IDH3G (Isocitrate dehydrogenase), Felis catus [A0ABI7VT04]

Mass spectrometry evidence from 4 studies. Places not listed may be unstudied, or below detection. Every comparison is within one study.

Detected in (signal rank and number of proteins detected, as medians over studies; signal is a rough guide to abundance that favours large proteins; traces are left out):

  brain | #280 of 1300 (1 study)
  renal medulla | #630 of 2400 (1 study)
  renal cortex | #680 of 2600 (1 study)
  oocytes | #770 of 3200 (1 study)
  skeletal muscle | #810 of 2100 (1 study)